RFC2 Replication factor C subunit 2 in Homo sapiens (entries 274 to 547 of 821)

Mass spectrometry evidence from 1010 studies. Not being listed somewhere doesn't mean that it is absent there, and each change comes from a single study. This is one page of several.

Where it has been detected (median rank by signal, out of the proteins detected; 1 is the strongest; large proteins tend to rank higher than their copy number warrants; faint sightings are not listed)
  2102Ep cells | #1400 of 3200 (1 study)
  MDA-MB-468 cells | #1800 of 5600 (5 studies, 1500 to 2500)
  Huh7 cells (Homo sapiens with Severe acute respiratory syndrome coronavirus 2) | #1800 of 5900 (2 studies, 1800 to 1900)
  U-87 MG cells | #2100 of 7400 (3 studies, 1000 to 2200)
  SCC13 cells | #1600 of 4400 (1 study)
  EGI-1 cells | #1800 of 5800 (1 study)
  A549-hACE2 cells (Homo sapiens with Severe acute respiratory syndrome coronavirus 2) | #2000 of 6700 (1 study)
  A549-hACE2 cells | #2000 of 6700 (1 study)
  THP-1 cells (Homo sapiens with Semliki Forest virus) | #1700 of 4900 (1 study)
  SK-OV-3 cells | #1700 of 4800 (3 studies, 1700 to 1900)
  HK-2 cells (Homo sapiens with Severe acute respiratory syndrome coronavirus 2) | #1600 of 4300 (1 study)
  peripheral blood leukemia cells | #1800 of 5600 (3 studies, 1700 to 2000)
  HMEC-1 cells | #1400 of 3300 (1 study)
  NB4 cells | #1700 of 4900 (2 studies, 1100 to 2300)
  OKF6/TERT1 cells | #1600 of 4100 (1 study)
  TIG-3 cells | #2000 of 6700 (1 study)
  Ewing sarcoma cells | #2100 of 7300 (1 study)
  induced regulatory T cells | #1500 of 3500 (1 study)
  frontal lobe | #1300 of 3000 (1 study)
  pancreatic stellate cells | #1600 of 4200 (1 study)
  HGEK-16 gingival keratinocytes (Homo sapiens with Aggregatibacter aphrophilus) | #1400 of 3300 (1 study)
  T47D cells | #1600 of 4300 (8 studies, middle half 1300 to 1700)
  SK-BR-3 cells | #1900 of 5600 (1 study)
  peripheral blood AML blasts | #1900 of 5500 (1 study)
  MCF-7 cells | #1800 of 5400 (25 studies, middle half 1600 to 2300)
  SW1990 cells | #2100 of 7000 (1 study)
  UMRC-2 cells | #1200 of 2400 (1 study)
  glioma stem cells | #2100 of 7000 (3 studies, 1100 to 2200)
  Calu-3 cells | #2200 of 7400 (2 studies, 1700 to 2700)
  Panc 10.05 cells | #1900 of 5500 (1 study)
  acute myeloid leukemia cells | #1600 of 4300 (1 study)
  BJ-5ta cells | #2000 of 6400 (1 study)
  HCCLM3 cells | #1900 of 5800 (1 study)
  RC-K8 cells | #2300 of 7800 (1 study)
  cerebral organoids | #2000 of 6100 (6 studies, 1100 to 2700)
  HGEK-16 gingival keratinocytes (Homo sapiens with Aggregatibacter actinomycetemcomitans) | #1500 of 3300 (1 study)
  OVCAR-3 cells | #2400 of 8700 (2 studies, 1500 to 3300)
  KMS-34 cells | #1800 of 4700 (1 study)
  N/TERT-1 keratinocytes | #2100 of 6900 (1 study)
  CuFi-5 cells | #1600 of 3700 (1 study)
  glioblastoma cells | #1900 of 5400 (4 studies, 1400 to 6300)
  LS1034 cells | #2300 of 7900 (1 study)
  DKFZ-BT40 cells | #2000 of 5600 (1 study)
  lentoid bodies | #2400 of 8700 (1 study)
  Caco-2 cells (Homo sapiens with Severe acute respiratory syndrome coronavirus 2) | #1900 of 5100 (4 studies, 1200 to 3400)
  A549 cells (Homo sapiens with Simian adenovirus Y25 with Severe acute respiratory syndrome coronavirus 2) | #2100 of 6400 (1 study)
  HGEK-16 gingival keratinocytes | #1500 of 3100 (1 study)
  143B cells | #1800 of 4500 (1 study)
  RERF-LC-KJ cells | #1500 of 3300 (1 study)
  HFE cells | #1100 of 1700 (1 study)
  A549 cells (Homo sapiens with Influenza B virus) | #1900 of 5300 (1 study)
  NIH:OVCAR-3 cells | #1900 of 4900 (1 study)
  lung | #2500 of 8800 (3 studies, 2400 to 3700)
  medulloblastoma | #2300 of 7700 (2 studies, 1800 to 2800)
  OCI-AML3 cells | #1700 of 4300 (3 studies, 1300 to 1900)
  AMO-1 cells | #1900 of 5300 (1 study)
  SW1710 cells | #1300 of 2500 (1 study)
  HGEK-16 gingival keratinocytes (Homo sapiens with Aggregatibacter aphrophilus with Aggregatibacter actinomycetemcomitans) | #1500 of 3300 (1 study)
  LM3 cells | #1900 of 5300 (1 study)
  MKL-1 cells (Homo sapiens with Merkel cell polyomavirus) | #1700 of 3900 (1 study)
  head and neck squamous cell carcinoma tumor | #2600 of 9200 (1 study)
  PC-3 cells | #2000 of 5800 (10 studies, middle half 1600 to 2300)
  MCF10A cells | #2100 of 6300 (7 studies, 1300 to 3000)
  A549 cells (Homo sapiens with Human adenovirus C serotype 5) | #2000 of 5600 (1 study)
  KM12 cells | #2000 of 5500 (2 studies, 1800 to 2200)
  GAMG cells | #2300 of 7000 (2 studies, 1500 to 3000)
  HSC-6 cells | #1500 of 3200 (1 study)
  WPMY-1 cells | #1500 of 3100 (1 study)
  NCH82 cells | #1400 of 2600 (1 study)
  SEM cells | #2400 of 8100 (1 study)
  CD34+ bone marrow cells | #1700 of 4100 (1 study)
  iPSC-derived dopaminergic neurons | #2600 of 8800 (1 study)
  H4 neuroglioma cells | #1600 of 3500 (1 study)
  SU-DIPGXIII cells | #1400 of 2600 (1 study)
  AC16 cells (Homo sapiens with Severe acute respiratory syndrome coronavirus 2) | #1800 of 4400 (1 study)
  Patu-T cells | #1400 of 2800 (1 study)
  Caki-2 cells | #1600 of 3300 (1 study)
  N/TERT keratinocytes | #1900 of 4700 (1 study)
  RPTEC/TERT1 cells | #1600 of 3300 (2 studies, 1400 to 1800)
  teratoma | #1600 of 3400 (1 study)
  LN-18 cells | #1300 of 2300 (1 study)
  LUHMES cells | #1900 of 4700 (2 studies, 1500 to 2300)
  podocytes | #1400 of 2700 (2 studies, 1300 to 1500)
  HPAF-II cells | #1500 of 2700 (3 studies, 1200 to 1600)
  cholangiocytes | #2400 of 7500 (1 study)
  cultured breast cell line | #2300 of 6900 (1 study)
  blastocyst | #2100 of 5800 (1 study)
  TT cells | #2500 of 8100 (1 study)
  SUIT-2.028 cells | #1200 of 1700 (1 study)
  thymus | #1600 of 3100 (1 study)
  LNCaP AI cells | #2300 of 6700 (1 study)
  SNU-387 cells | #2300 of 6300 (2 studies, 2200 to 2300)
  colon organoids | #2500 of 7500 (1 study)
  iPSC-derived neuronal cells | #2500 of 7600 (1 study)
  OV81.2 cells | #2400 of 7200 (1 study)
  colorectal adenoma | #2300 of 6300 (2 studies, 2000 to 2600)
  KURAMOCHI cells | #2100 of 5100 (1 study)
  T2 cells | #2000 of 4700 (1 study)
  renal proximal tubular epithelial cells (Homo sapiens with BK polyomavirus) | #2500 of 7500 (1 study)
  Hs 578T cells | #2200 of 5600 (2 studies, 2000 to 2400)
  chronic lymphocytic leukemia cells | #1800 of 3800 (3 studies, 1500 to 1800)
  patient-derived glioblastoma cells | #1900 of 4100 (1 study)
  AGS cells | #2100 of 5300 (3 studies, 1800 to 2400)
  AML blasts | #2200 of 5800 (2 studies, 2000 to 2400)
  RPE1 cells | #1800 of 3800 (4 studies, 1600 to 2600)
  SUIT-2 cells | #1400 of 2300 (2 studies, 1300 to 1500)
  Huh7 xenograft tumor (Homo sapiens with Mus musculus) | #2000 of 4400 (1 study)
  trophoblast stem cells | #2100 of 5200 (2 studies, 1700 to 2600)
  induced neurons | #2400 of 6700 (4 studies, 1600 to 3000)
  CD8+ T cells | #1500 of 2500 (2 studies, 1400 to 1600)
  KM12L4a cells | #2200 of 5600 (1 study)
  telencephalic organoids | #2300 of 5900 (1 study)
  H1975 cells | #1600 of 3000 (1 study)
  NCI-H292 cells | #1300 of 2000 (1 study)
  HPAC cells | #2000 of 4300 (2 studies, 1500 to 2400)
  Capan-2 cells | #1800 of 3600 (2 studies, 1600 to 2000)
  pericytes (Homo sapiens with Severe acute respiratory syndrome coronavirus 2) | #2400 of 6500 (1 study)
  HLE-B3 cells | #2100 of 4600 (1 study)
  ovarian clear cell carcinoma cells | #2400 of 6100 (1 study)
  foreskin fibroblasts | #2600 of 7200 (1 study)
  OVSAHO cells | #2100 of 5000 (1 study)
  pericytes (Homo sapiens with Human immunodeficiency virus 1 with Severe acute respiratory syndrome coronavirus 2) | #2500 of 6500 (1 study)
  liver | #2500 of 6600 (4 studies, 700 to 4600)
  monocytes | #1500 of 2300 (1 study)
  MEG-01 cells | #2600 of 7300 (2 studies, 2300 to 3000)
  JJN-3 cells | #2800 of 8400 (1 study)
  MO3.13 cells | #1400 of 2000 (3 studies, 1100 to 1400)
  ChiPS4 cells | #1900 of 3900 (1 study)
  renal proximal tubular epithelial cells | #2700 of 7500 (1 study)
  NLF cells | #1900 of 3600 (1 study)
  Caki-1 cells | #1600 of 2800 (2 studies, 1400 to 1900)
  peripheral blood leukocytes | #2000 of 4100 (1 study)
  CD4+CCR6+ T cells | #2200 of 5000 (1 study)
  brainstem organoids | #1700 of 3000 (1 study)
  patient-derived tumoroids | #2600 of 6600 (1 study)
  cancer-associated fibroblasts | #2600 of 6700 (2 studies)
  HFFF-TERT fibroblasts (Homo sapiens with Vaccinia virus) | #2600 of 6900 (2 studies, 2600 to 2700)
  MUTZ-3 cells | #2000 of 4200 (1 study)
  CFPAC-1 cells | #1400 of 2100 (1 study)
  medulloblastoma tumor | #2900 of 8300 (1 study)
  NCI-H929 cells | #2900 of 8500 (1 study)
  pleura | #2400 of 5500 (1 study)
  OE33 cells | #2400 of 5500 (1 study)
  urothelial tumoroids | #2000 of 3800 (1 study)
  OMM2.5 cells | #1800 of 3400 (1 study)
  fibroblasts | #2700 of 7000 (4 studies, 1300 to 3400)
  tonsil | #2300 of 5000 (1 study)
  intrahepatic cholangiocarcinoma cell lines | #1600 of 2700 (1 study)
  intracellular in epithelial cells (Pseudomonas aeruginosa with Homo sapiens) | #2100 of 4200 (1 study)
  cardiac organoids | #2300 of 5000 (2 studies, 2100 to 2400)
  SK-N-SH cells | #1800 of 3300 (1 study)
  SK-N-SH cells (Homo sapiens with Japanese encephalitis virus) | #1800 of 3200 (1 study)
  pericytes | #2600 of 6500 (1 study)
  neutrophils | #1600 of 2500 (1 study)
  SCC-25 cells | #1800 of 3300 (1 study)
  MKN cells | #1500 of 2200 (1 study)
  H4 cells | #2300 of 5100 (1 study)
  ACHN cells | #1900 of 3400 (1 study)
  SW480 and SW620 cells | #2000 of 3700 (1 study)
  brain microvascular endothelial cells | #2300 of 4900 (5 studies, 1800 to 2500)
  BeWo b30 cells | #2100 of 4000 (1 study)
  urothelial cells | #2800 of 7500 (1 study)
  SK-N-SH cells (Homo sapiens with West Nile virus) | #1900 of 3200 (1 study)
  A-498 cells | #2800 of 7400 (1 study)
  bone marrow stromal stem cells | #2000 of 3700 (1 study)
  HFFF-TERT fibroblasts | #2700 of 6900 (2 studies, 2700 to 2800)
  prostate cancer organoids | #2800 of 7100 (1 study)
  iPSC-derived podocytes | #1900 of 3400 (1 study)
  RD cells (Homo sapiens with Enterovirus A71) | #1700 of 2600 (1 study)
  VCaP cells | #2600 of 6300 (2 studies, 2600 to 2700)
  brain endothelial cells | #3100 of 8500 (1 study)
  articular chondrocytes | #2800 of 7200 (1 study)
  breast tumor | #2300 of 4600 (3 studies, 2100 to 3500)
  B cells | #1800 of 2900 (3 studies, 1200 to 3600)
  RCC4 cells | #2700 of 6300 (1 study)
  endothelial colony forming cells | #3100 of 8300 (1 study)
  luminal progenitor cells | #2600 of 5800 (1 study)
  double-positive cells | #2600 of 5800 (1 study)
  urothelial cells (Homo sapiens with BK polyomavirus) | #3000 of 7500 (1 study)
  lung tumor | #2600 of 5700 (4 studies, 1800 to 3300)
  ABC-1 cells | #2000 of 3300 (1 study)
  NBL-S cells | #2200 of 3900 (1 study)
  HFFF2 cells (Homo sapiens with Human betaherpesvirus 5) | #2800 of 6800 (1 study)
  dermal microvascular endothelial cells | #2800 of 6700 (2 studies, 2000 to 3600)
  keratinocytes | #2200 of 4200 (4 studies, 1400 to 2500)
  naive B cells | #2000 of 3300 (2 studies, 1200 to 2800)
  brain organoids (Homo sapiens with Oropouche virus) | #2500 of 5200 (1 study)
  iPSC-derived retinal pigment epithelium | #3000 of 7600 (1 study)
  RMG-1 cells | #1800 of 2500 (1 study)
  peripheral blood mononuclear cells | #2700 of 6100 (4 studies, 820 to 3500)
  OE19 cells | #2000 of 3200 (1 study)
  umbilical vein endothelial cells | #2600 of 5400 (3 studies, 1200 to 4600)
  ARPE-19 cells | #2900 of 6600 (2 studies, 2400 to 3300)
  epithelial cells | #1900 of 2900 (1 study)
  naive T cells | #2600 of 5400 (1 study)
  adipose tissue mast cells | #1900 of 3000 (1 study)
  ovarian tumor | #3100 of 7300 (3 studies, 2300 to 3700)
  mammary xenograft tumor (Homo sapiens with Mus musculus) | #3200 of 8100 (1 study)
  limbal epithelial stem cells | #2300 of 4100 (1 study)
  breast | #2800 of 5900 (1 study)
  A549 cells (Homo sapiens with Severe acute respiratory syndrome coronavirus 2) | #2700 of 5500 (2 studies, 2100 to 3200)
  retinal pigment epithelium | #3100 of 7100 (1 study)
  aortic endothelial cells | #3400 of 8600 (1 study)
  vertebra | #2700 of 5700 (1 study)
  iPSC-derived neural cells | #3300 of 8300 (1 study)
  RH36 cells | #2400 of 4300 (1 study)
  skin fibroblasts | #2400 of 4400 (5 studies, 730 to 5700)
  fibroblasts (Homo sapiens with human cytomegalovirus) | #3000 of 6600 (1 study)
  liver metastasis | #3100 of 7000 (1 study)
  iPSC-derived microglia | #3000 of 6700 (2 studies, 2600 to 3400)
  cortical organoids | #2600 of 4800 (3 studies, 1400 to 3700)
  low-grade serous ovarian carcinoma cell lines | #2700 of 5500 (1 study)
  valve interstitial cells | #3200 of 7600 (1 study)
  glioblastoma stem cells | #2200 of 3400 (1 study)
  melanoma | #3200 of 7300 (3 studies, 1400 to 3600)
  iPSC-derived myoblasts | #2800 of 5700 (1 study)
  THP-1 macrophages | #2800 of 5500 (6 studies, 1700 to 3500)
  ECRF24 cells | #2200 of 3300 (1 study)
  astrocytes (Homo sapiens with Human immunodeficiency virus 1 with Severe acute respiratory syndrome coronavirus 2) | #2800 of 5600 (1 study)
  pelvis | #2800 of 5400 (1 study)
  MRC-5 cells | #2600 of 4700 (2 studies, 1500 to 3700)
  myotubes | #2600 of 4800 (1 study)
  urothelial tumor cells | #2300 of 3700 (1 study)
  skin tumor | #3100 of 6500 (1 study)
  pancreatic cancer cell lines | #2300 of 3500 (1 study)
  IMR-32 cells | #2200 of 3200 (1 study)
  skeletal muscle fibers | #2200 of 3200 (1 study)
  skull | #2800 of 5100 (1 study)
  dermal fibroblasts | #3100 of 6400 (3 studies, 1800 to 4100)
  enteroids | #3100 of 6300 (1 study)
  diffuse intrinsic pontine glioma cells | #2400 of 3800 (1 study)
  memory T cells | #2900 of 5500 (1 study)
  kidney endothelial cells | #3600 of 8500 (1 study)
  kidney organoids | #2300 of 3500 (1 study)
  astrocytes (Homo sapiens with Severe acute respiratory syndrome coronavirus 2) | #3000 of 5600 (1 study)
  neurons | #3000 of 5800 (1 study)
  liver sinusoidal endothelial cells | #3300 of 6800 (1 study)
  iPSC-derived midbrain dopaminergic neurons | #3300 of 6800 (2 studies, 2300 to 4300)
  pancreatic neuroendocrine neoplasm | #3300 of 7000 (1 study)
  midbrain organoids | #3200 of 6300 (1 study)
  THP-1 macrophages (Homo sapiens with Vaccinia virus) | #3400 of 7200 (1 study)
  pancreas | #3000 of 5400 (2 studies, 2700 to 3200)
  MEL202 R625G-DEG cells | #3600 of 7900 (1 study)
  KGN cells | #2700 of 4600 (2 studies, 2300 to 3200)
  exocrine pancreas | #3100 of 5800 (2 studies, 2300 to 3900)
  kidney tubular epithelial cells | #3900 of 9200 (1 study)
  testis | #3100 of 5700 (1 study)
  SK-N-SH cells (Homo sapiens with Severe acute respiratory syndrome coronavirus 2) | #2800 of 4600 (1 study)
  gingival fibroblasts (Homo sapiens with Human alphaherpesvirus 1) | #2900 of 5200 (1 study)
  ovarian carcinoma | #2700 of 4400 (1 study)
  VL-17A cells | #3200 of 6100 (1 study)
  HCC1937 cells | #2600 of 4100 (1 study)
  granulosa cells | #3100 of 5700 (1 study)
  stem cell-derived islets | #2800 of 4700 (1 study)
  lung endothelial cells | #3800 of 8500 (1 study)
  fibroblasts (Homo sapiens with Murine respirovirus) | #3500 of 7300 (1 study)
  HFFF-TERT fibroblasts (Homo sapiens with Human betaherpesvirus 5) | #3500 of 7000 (2 studies, 3000 to 4000)
  tumor | #3300 of 6200 (1 study)
  colorectal tumor | #3800 of 8000 (2 studies, 3600 to 3900)
  exocrine pancreas parenchyma | #3200 of 5900 (1 study)
  transplanted colon organoids | #2900 of 4700 (1 study)
  vertebra bone marrow | #3100 of 5400 (1 study)
  iPSC-derived cardioids | #2900 of 4600 (1 study)
  iPSC-derived astrocytes | #3500 of 6800 (4 studies, 3200 to 4500)
  HUVEC | #3400 of 6500 (5 studies, 1800 to 3600)
  jejunal enteroids | #3500 of 6700 (1 study)
  induced hepatocytes | #3300 of 5900 (1 study)
  lung adenocarcinoma cells | #3600 of 7100 (2 studies, 3300 to 3900)
  hepatic stellate cells | #3400 of 6400 (1 study)
  pelvis bone marrow | #3200 of 5500 (1 study)
  placenta barrier model | #3600 of 7000 (1 study)
  astrocytes | #2700 of 4000 (3 studies, 780 to 3100)
  BT40 cells | #3000 of 4600 (1 study)
  LGG275 astrocytoma cells | #3200 of 5300 (1 study)